**Protein content of mouse spermatozoa pooled from wild-type and Cmtm4 knockout males [1-131 of 4207]**

Spermatozoa were collected from adult wild-type mice and from mice lacking Cmtm4, a CKLF-like MARVEL transmembrane domain protein whose knockout made males infertile. Protein from both genotypes was digested and the peptides were labelled with iTRAQ tags. The values here are each protein's share of spectral counts from a fresh search of the combined spectra, so they describe sperm of both genotypes together.

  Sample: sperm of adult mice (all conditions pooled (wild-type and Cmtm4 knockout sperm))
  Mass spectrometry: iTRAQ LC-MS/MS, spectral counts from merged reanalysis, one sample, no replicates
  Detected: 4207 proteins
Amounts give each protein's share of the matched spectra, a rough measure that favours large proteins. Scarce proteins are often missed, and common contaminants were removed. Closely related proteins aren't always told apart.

{"rank": 1, "gene": "Tubb4b", "protein_id": "P68372", "protein_name": "Tubulin beta-4B chain", "abundance (%)": 1}
{"rank": 2, "gene": "Ldhc", "protein_id": "P00342", "protein_name": "L-lactate dehydrogenase C chain", "abundance (%)": 0.81}
{"rank": 3, "gene": "Tuba3a", "protein_id": "P05214", "protein_name": "Tubulin alpha-3 chain", "abundance (%)": 0.81}
{"rank": 4, "gene": "Hspa5", "protein_id": "P20029", "protein_name": "Endoplasmic reticulum chaperone BiP", "abundance (%)": 0.69}
{"rank": 5, "gene": "Akap4", "protein_id": "Q60662", "protein_name": "A-kinase anchor protein 4", "abundance (%)": 0.66}
{"rank": 6, "gene": "Hk1", "protein_id": "P17710", "protein_name": "Hexokinase-1", "abundance (%)": 0.65}
{"rank": 7, "gene": "Hsp90b1", "protein_id": "P08113", "protein_name": "Endoplasmin", "abundance (%)": 0.6}
{"rank": 8, "gene": "Atp5f1b", "protein_id": "P56480", "protein_name": "ATP synthase F(1) complex catalytic subunit beta, mitochondrial", "abundance (%)": 0.58}
{"rank": 9, "gene": "Akr1b7", "protein_id": "P21300", "protein_name": "Aldo-keto reductase family 1 member B7", "abundance (%)": 0.57}
{"rank": 10, "gene": "Odf2", "protein_id": "A3KGV1", "protein_name": "Outer dense fiber protein 2", "abundance (%)": 0.53}
{"rank": 11, "gene": "Atp5f1a", "protein_id": "Q03265", "protein_name": "ATP synthase F(1) complex subunit alpha, mitochondrial", "abundance (%)": 0.5}
{"rank": 12, "gene": "Actb", "protein_id": "P60710", "protein_name": "Actin, cytoplasmic 1", "abundance (%)": 0.48}
{"rank": 13, "gene": "Pgk2", "protein_id": "P09041", "protein_name": "Phosphoglycerate kinase 2", "abundance (%)": 0.46}
{"rank": 14, "gene": "Pdia3", "protein_id": "P27773", "protein_name": "Protein disulfide-isomerase A3", "abundance (%)": 0.43}
{"rank": 15, "gene": "Oxct2a", "protein_id": "Q9JJN4", "protein_name": "Succinyl-CoA:3-ketoacid coenzyme A transferase 2A, mitochondrial", "abundance (%)": 0.4}
{"rank": 16, "gene": "Myh9", "protein_id": "Q8VDD5", "protein_name": "Myosin-9", "abundance (%)": 0.37}
{"rank": 17, "gene": "Sord", "protein_id": "Q64442", "protein_name": "Sorbitol dehydrogenase", "abundance (%)": 0.35}
{"rank": 18, "gene": "Eno1", "protein_id": "P17182", "protein_name": "Alpha-enolase", "abundance (%)": 0.35}
{"rank": 19, "gene": "Calr", "protein_id": "P14211", "protein_name": "Calreticulin", "abundance (%)": 0.35}
{"rank": 20, "gene": "Gm4846", "protein_id": "B2RWH8", "protein_name": "Flavin-containing monooxygenase", "abundance (%)": 0.33}
{"rank": 21, "gene": "P4hb", "protein_id": "P09103", "protein_name": "Protein disulfide-isomerase", "abundance (%)": 0.31}
{"rank": 22, "gene": "Hspa2", "protein_id": "P17156", "protein_name": "Heat shock-related 70 kDa protein 2", "abundance (%)": 0.3}
{"rank": 23, "gene": "Pdia4", "protein_id": "P08003", "protein_name": "Protein disulfide-isomerase A4", "abundance (%)": 0.3}
{"rank": 24, "gene": "Pebp1", "protein_id": "P70296", "protein_name": "Phosphatidylethanolamine-binding protein 1", "abundance (%)": 0.29}
{"rank": 25, "gene": "Ldhal6b", "protein_id": "Q8BVP2", "protein_name": "L-lactate dehydrogenase", "abundance (%)": 0.29}
{"rank": 26, "gene": "Got2", "protein_id": "P05202", "protein_name": "Aspartate aminotransferase, mitochondrial", "abundance (%)": 0.29}
{"rank": 27, "gene": "Aco2", "protein_id": "Q99KI0", "protein_name": "Aconitate hydratase, mitochondrial", "abundance (%)": 0.28}
{"rank": 28, "gene": "Tekt5", "protein_id": "G5E8A8", "protein_name": "Tektin-5", "abundance (%)": 0.28}
{"rank": 29, "gene": "Aldoart1", "protein_id": "A6ZI46", "protein_name": "Fructose-bisphosphate aldolase", "abundance (%)": 0.28}
{"rank": 30, "gene": "Hyou1", "protein_id": "Q9JKR6", "protein_name": "Hypoxia up-regulated protein 1", "abundance (%)": 0.26}
{"rank": 31, "gene": "Dnah8", "protein_id": "Q91XQ0", "protein_name": "Dynein axonemal heavy chain 8", "abundance (%)": 0.26}
{"rank": 32, "gene": "Pdhb", "protein_id": "Q9D051", "protein_name": "Pyruvate dehydrogenase E1 component subunit beta, mitochondrial", "abundance (%)": 0.26}
{"rank": 33, "gene": "Dnah17", "protein_id": "Q69Z23", "protein_name": "Dynein axonemal heavy chain 17", "abundance (%)": 0.25}
{"rank": 34, "gene": "Gapdhs", "protein_id": "Q64467", "protein_name": "Glyceraldehyde-3-phosphate dehydrogenase, testis-specific", "abundance (%)": 0.24}
{"rank": 35, "gene": "Mdh2", "protein_id": "P08249", "protein_name": "Malate dehydrogenase, mitochondrial", "abundance (%)": 0.24}
{"rank": 36, "gene": "Cuzd1", "protein_id": "P70412", "protein_name": "CUB and zona pellucida-like domain-containing protein 1", "abundance (%)": 0.24}
{"rank": 37, "gene": "Pkm", "protein_id": "P52480", "protein_name": "Pyruvate kinase PKM", "abundance (%)": 0.24}
{"rank": 38, "gene": "Pdha2", "protein_id": "P35487", "protein_name": "Pyruvate dehydrogenase E1 component subunit alpha, testis-specific form, mitochondrial", "abundance (%)": 0.24}
{"rank": 39, "gene": "Dlat", "protein_id": "Q8BMF4", "protein_name": "Dihydrolipoyllysine-residue acetyltransferase component of pyruvate dehydrogenase complex, mitochondrial", "abundance (%)": 0.24}
{"rank": 40, "gene": "Cltc", "protein_id": "Q68FD5", "protein_name": "Clathrin heavy chain 1", "abundance (%)": 0.24}
{"rank": 41, "gene": "Q99ND0", "protein_id": "Q99ND0", "protein_name": "Zonadhesin", "abundance (%)": 0.23}
{"rank": 42, "gene": "Acsl1", "protein_id": "P41216", "protein_name": "Long-chain-fatty-acid--CoA ligase 1", "abundance (%)": 0.23}
{"rank": 43, "gene": "Uggt1", "protein_id": "Q6P5E4", "protein_name": "UDP-glucose:glycoprotein glucosyltransferase 1", "abundance (%)": 0.23}
{"rank": 44, "gene": "Hspd1", "protein_id": "P63038", "protein_name": "60 kDa heat shock protein, mitochondrial", "abundance (%)": 0.23}
{"rank": 45, "gene": "Immt", "protein_id": "Q8CAQ8", "protein_name": "MICOS complex subunit Mic60", "abundance (%)": 0.23}
{"rank": 46, "gene": "Ogdh", "protein_id": "Q60597", "protein_name": "2-oxoglutarate dehydrogenase complex component E1", "abundance (%)": 0.23}
{"rank": 47, "gene": "Atp1a4", "protein_id": "Q9WV27", "protein_name": "Sodium/potassium-transporting ATPase subunit alpha-4", "abundance (%)": 0.23}
{"rank": 48, "gene": "Ganab", "protein_id": "Q8BHN3", "protein_name": "Neutral alpha-glucosidase AB", "abundance (%)": 0.23}
{"rank": 49, "gene": "Vcp", "protein_id": "Q01853", "protein_name": "Transitional endoplasmic reticulum ATPase", "abundance (%)": 0.23}
{"rank": 50, "gene": "Hspa9", "protein_id": "P38647", "protein_name": "Stress-70 protein, mitochondrial", "abundance (%)": 0.22}
{"rank": 51, "gene": "Csl", "protein_id": "Q9DAM4", "protein_name": "Citrate synthase", "abundance (%)": 0.22}
{"rank": 52, "gene": "Akap3", "protein_id": "O88987", "protein_name": "A-kinase anchor protein 3", "abundance (%)": 0.22}
{"rank": 53, "gene": "Dbil5", "protein_id": "O09035", "protein_name": "Diazepam-binding inhibitor-like 5", "abundance (%)": 0.21}
{"rank": 54, "gene": "Dync1h1", "protein_id": "Q9JHU4", "protein_name": "Cytoplasmic dynein 1 heavy chain 1", "abundance (%)": 0.21}
{"rank": 55, "gene": "Aldh1a1", "protein_id": "P24549", "protein_name": "Aldehyde dehydrogenase 1A1", "abundance (%)": 0.2}
{"rank": 56, "gene": "Slc25a31", "protein_id": "Q3V132", "protein_name": "ADP/ATP translocase 4", "abundance (%)": 0.2}
{"rank": 57, "gene": "Rpn1", "protein_id": "Q91YQ5", "protein_name": "Dolichyl-diphosphooligosaccharide--protein glycosyltransferase subunit 1", "abundance (%)": 0.2}
{"rank": 58, "gene": "Pgam2", "protein_id": "O70250", "protein_name": "Phosphoglycerate mutase 2", "abundance (%)": 0.2}
{"rank": 59, "gene": "Sucla2", "protein_id": "Q9Z2I9", "protein_name": "Succinate--CoA ligase [ADP-forming] subunit beta, mitochondrial", "abundance (%)": 0.2}
{"rank": 60, "gene": "Aldh6a1", "protein_id": "Q9EQ20", "protein_name": "Methylmalonate-semialdehyde/malonate-semialdehyde dehydrogenase [acylating], mitochondrial", "abundance (%)": 0.2}
{"rank": 61, "gene": "Anxa2", "protein_id": "P07356", "protein_name": "Annexin A2", "abundance (%)": 0.19}
{"rank": 62, "gene": "Aldh2", "protein_id": "P47738", "protein_name": "Aldehyde dehydrogenase, mitochondrial", "abundance (%)": 0.19}
{"rank": 63, "gene": "Sdha", "protein_id": "Q8K2B3", "protein_name": "Succinate dehydrogenase [ubiquinone] flavoprotein subunit, mitochondrial", "abundance (%)": 0.19}
{"rank": 64, "gene": "Hadha", "protein_id": "Q8BMS1", "protein_name": "Trifunctional enzyme subunit alpha, mitochondrial", "abundance (%)": 0.19}
{"rank": 65, "gene": "Tekt4", "protein_id": "Q149S1", "protein_name": "Tektin-4", "abundance (%)": 0.19}
{"rank": 66, "gene": "Atp2b4", "protein_id": "Q6Q477", "protein_name": "Plasma membrane calcium-transporting ATPase 4", "abundance (%)": 0.19}
{"rank": 67, "gene": "Anxa6", "protein_id": "P14824", "protein_name": "Annexin A6", "abundance (%)": 0.19}
{"rank": 68, "gene": "Acrv1", "protein_id": "P50289", "protein_name": "Acrosomal protein SP-10", "abundance (%)": 0.18}
{"rank": 69, "gene": "Gpd2", "protein_id": "Q64521", "protein_name": "Glycerol-3-phosphate dehydrogenase, mitochondrial", "abundance (%)": 0.18}
{"rank": 70, "gene": "Gpi", "protein_id": "P06745", "protein_name": "Glucose-6-phosphate isomerase", "abundance (%)": 0.18}
{"rank": 71, "gene": "Hsp90ab1", "protein_id": "P11499", "protein_name": "Heat shock protein HSP 90-beta", "abundance (%)": 0.18}
{"rank": 72, "gene": "Ezr", "protein_id": "P26040", "protein_name": "Ezrin", "abundance (%)": 0.18}
{"rank": 73, "gene": "Hspa8", "protein_id": "P63017", "protein_name": "Heat shock cognate 71 kDa protein", "abundance (%)": 0.17}
{"rank": 74, "gene": "Dld", "protein_id": "O08749", "protein_name": "Dihydrolipoyl dehydrogenase, mitochondrial", "abundance (%)": 0.17}
{"rank": 75, "gene": "Fsip2", "protein_id": "A2ARZ3", "protein_name": "Fibrous sheath-interacting protein 2", "abundance (%)": 0.17}
{"rank": 76, "gene": "Uqcrc2", "protein_id": "Q9DB77", "protein_name": "Cytochrome b-c1 complex subunit 2, mitochondrial", "abundance (%)": 0.17}
{"rank": 77, "gene": "Zp3r", "protein_id": "Q60736", "protein_name": "Zona pellucida sperm-binding protein 3 receptor", "abundance (%)": 0.17}
{"rank": 78, "gene": "Cct3", "protein_id": "P80318", "protein_name": "T-complex protein 1 subunit gamma", "abundance (%)": 0.17}
{"rank": 79, "gene": "Atp2a2", "protein_id": "O55143", "protein_name": "Sarcoplasmic/endoplasmic reticulum calcium ATPase 2", "abundance (%)": 0.17}
{"rank": 80, "gene": "Ace", "protein_id": "P09470", "protein_name": "Angiotensin-converting enzyme", "abundance (%)": 0.17}
{"rank": 81, "gene": "Uqcrc1", "protein_id": "Q9CZ13", "protein_name": "Cytochrome b-c1 complex subunit 1, mitochondrial", "abundance (%)": 0.17}
{"rank": 82, "gene": "Fabp9", "protein_id": "O08716", "protein_name": "Fatty acid-binding protein 9", "abundance (%)": 0.16}
{"rank": 83, "gene": "Fasn", "protein_id": "P19096", "protein_name": "Fatty acid synthase", "abundance (%)": 0.16}
{"rank": 84, "gene": "Pfkp", "protein_id": "Q9WUA3", "protein_name": "ATP-dependent 6-phosphofructokinase, platelet type", "abundance (%)": 0.16}
{"rank": 85, "gene": "Pdia6", "protein_id": "Q922R8", "protein_name": "Protein disulfide-isomerase A6", "abundance (%)": 0.16}
{"rank": 86, "gene": "Gpx4", "protein_id": "O70325", "protein_name": "Phospholipid hydroperoxide glutathione peroxidase GPX4", "abundance (%)": 0.16}
{"rank": 87, "gene": "Tekt3", "protein_id": "Q6X6Z7", "protein_name": "Tektin-3", "abundance (%)": 0.16}
{"rank": 88, "gene": "Gstm2", "protein_id": "P15626", "protein_name": "Glutathione S-transferase Mu 2", "abundance (%)": 0.16}
{"rank": 89, "gene": "Anxa5", "protein_id": "P48036", "protein_name": "Annexin A5", "abundance (%)": 0.16}
{"rank": 90, "gene": "Eef1a1", "protein_id": "P10126", "protein_name": "Elongation factor 1-alpha 1", "abundance (%)": 0.16}
{"rank": 91, "gene": "Gstm5", "protein_id": "P48774", "protein_name": "Glutathione S-transferase Mu 5", "abundance (%)": 0.15}
{"rank": 92, "gene": "Cct8", "protein_id": "P42932", "protein_name": "T-complex protein 1 subunit theta", "abundance (%)": 0.15}
{"rank": 93, "gene": "Gapdh", "protein_id": "P16858", "protein_name": "Glyceraldehyde-3-phosphate dehydrogenase", "abundance (%)": 0.15}
{"rank": 94, "gene": "Tekt2", "protein_id": "Q922G7", "protein_name": "Tektin-2", "abundance (%)": 0.15}
{"rank": 95, "gene": "Slc2a3", "protein_id": "P32037", "protein_name": "Solute carrier family 2, facilitated glucose transporter member 3", "abundance (%)": 0.15}
{"rank": 96, "gene": "Ndufs1", "protein_id": "Q91VD9", "protein_name": "NADH-ubiquinone oxidoreductase 75 kDa subunit, mitochondrial", "abundance (%)": 0.15}
{"rank": 97, "gene": "Ppib", "protein_id": "P24369", "protein_name": "Peptidyl-prolyl cis-trans isomerase B", "abundance (%)": 0.15}
{"rank": 98, "gene": "Acrbp", "protein_id": "Q3V140", "protein_name": "Acrosin-binding protein", "abundance (%)": 0.15}
{"rank": 99, "gene": "Tcp1", "protein_id": "P11983", "protein_name": "T-complex protein 1 subunit alpha", "abundance (%)": 0.15}
{"rank": 100, "gene": "Hspa1l", "protein_id": "P16627", "protein_name": "Heat shock 70 kDa protein 1-like", "abundance (%)": 0.15}
{"rank": 101, "gene": "Krt8", "protein_id": "P11679", "protein_name": "Keratin, type II cytoskeletal 8", "abundance (%)": 0.15}
{"rank": 102, "gene": "Cct2", "protein_id": "P80314", "protein_name": "T-complex protein 1 subunit beta", "abundance (%)": 0.14}
{"rank": 103, "gene": "Tpp2", "protein_id": "Q64514", "protein_name": "Tripeptidyl-peptidase 2", "abundance (%)": 0.14}
{"rank": 104, "gene": "Vdac2", "protein_id": "Q60930", "protein_name": "Non-selective voltage-gated ion channel VDAC2", "abundance (%)": 0.14}
{"rank": 105, "gene": "Acot9", "protein_id": "Q9R0X4", "protein_name": "Acyl-coenzyme A thioesterase 9, mitochondrial", "abundance (%)": 0.14}
{"rank": 106, "gene": "Suclg1", "protein_id": "Q9WUM5", "protein_name": "Succinate--CoA ligase [ADP/GDP-forming] subunit alpha, mitochondrial", "abundance (%)": 0.14}
{"rank": 107, "gene": "Glul", "protein_id": "P15105", "protein_name": "Glutamine synthetase", "abundance (%)": 0.14}
{"rank": 108, "gene": "Acox3", "protein_id": "Q9EPL9", "protein_name": "Peroxisomal acyl-coenzyme A oxidase 3", "abundance (%)": 0.14}
{"rank": 109, "gene": "SPMIP6", "protein_id": "Q2MH31", "protein_name": "Sperm microtubule inner protein 6", "abundance (%)": 0.14}
{"rank": 110, "gene": "Hadhb", "protein_id": "Q99JY0", "protein_name": "Trifunctional enzyme subunit beta, mitochondrial", "abundance (%)": 0.13}
{"rank": 111, "gene": "Adam7", "protein_id": "O35227", "protein_name": "Disintegrin and metalloproteinase domain-containing protein 7", "abundance (%)": 0.13}
{"rank": 112, "gene": "Dnpep", "protein_id": "Q9Z2W0", "protein_name": "Aspartyl aminopeptidase", "abundance (%)": 0.13}
{"rank": 113, "gene": "Cct4", "protein_id": "P80315", "protein_name": "T-complex protein 1 subunit delta", "abundance (%)": 0.13}
{"rank": 114, "gene": "Uba1", "protein_id": "Q02053", "protein_name": "Ubiquitin-like modifier-activating enzyme 1", "abundance (%)": 0.13}
{"rank": 115, "gene": "Efhc1", "protein_id": "Q9D9T8", "protein_name": "EF-hand domain-containing protein 1", "abundance (%)": 0.13}
{"rank": 116, "gene": "Myo6", "protein_id": "Q64331", "protein_name": "Unconventional myosin-VI", "abundance (%)": 0.13}
{"rank": 117, "gene": "Nt5c1b", "protein_id": "Q91YE9", "protein_name": "Cytosolic 5'-nucleotidase 1B", "abundance (%)": 0.13}
{"rank": 118, "gene": "Odf1", "protein_id": "Q61999", "protein_name": "Outer dense fiber protein 1", "abundance (%)": 0.13}
{"rank": 119, "gene": "Lap3", "protein_id": "Q9CPY7", "protein_name": "Cytosol aminopeptidase", "abundance (%)": 0.13}
{"rank": 120, "gene": "Zpbp", "protein_id": "Q62522", "protein_name": "Zona pellucida-binding protein 1", "abundance (%)": 0.13}
{"rank": 121, "gene": "Ldhd", "protein_id": "Q7TNG8", "protein_name": "Probable D-lactate dehydrogenase, mitochondrial", "abundance (%)": 0.13}
{"rank": 122, "gene": "Spink2", "protein_id": "Q8BMY7", "protein_name": "Serine protease inhibitor Kazal-type 2", "abundance (%)": 0.13}
{"rank": 123, "gene": "Crat", "protein_id": "P47934", "protein_name": "Carnitine O-acetyltransferase", "abundance (%)": 0.13}
{"rank": 124, "gene": "Ropn1", "protein_id": "Q9ESG2", "protein_name": "Ropporin-1", "abundance (%)": 0.13}
{"rank": 125, "gene": "Cct5", "protein_id": "P80316", "protein_name": "T-complex protein 1 subunit epsilon", "abundance (%)": 0.13}
{"rank": 126, "gene": "Ccdc136", "protein_id": "Q3TVA9", "protein_name": "Coiled-coil domain-containing protein 136", "abundance (%)": 0.13}
{"rank": 127, "gene": "Hspa4l", "protein_id": "P48722", "protein_name": "Heat shock 70 kDa protein 4L", "abundance (%)": 0.13}
{"rank": 128, "gene": "Cox4i1", "protein_id": "P19783", "protein_name": "Cytochrome c oxidase subunit 4 isoform 1, mitochondrial", "abundance (%)": 0.13}
{"rank": 129, "gene": "Canx", "protein_id": "P35564", "protein_name": "Calnexin", "abundance (%)": 0.13}
{"rank": 130, "gene": "Pc", "protein_id": "Q05920", "protein_name": "Pyruvate carboxylase, mitochondrial", "abundance (%)": 0.12}
{"rank": 131, "gene": "Dnajc10", "protein_id": "Q9DC23", "protein_name": "DnaJ homolog subfamily C member 10", "abundance (%)": 0.12}

Glycolytic enzymes rank high, including the sperm-specific Ldhc, Pgk2 and Gapdhs alongside hexokinase-1. So do flagellar structural proteins such as Akap4, Odf2, Tekt5 and axonemal dynein heavy chains. Endoplasmic reticulum chaperones (BiP, endoplasmin, calreticulin, protein disulfide-isomerases) also rank high. Akr1b7 and sorbitol dehydrogenase are typical of epididymal secretions, so some proteins may come from epididymal fluid carried along with the cells. Values are shares of total spectral counts, not absolute amounts.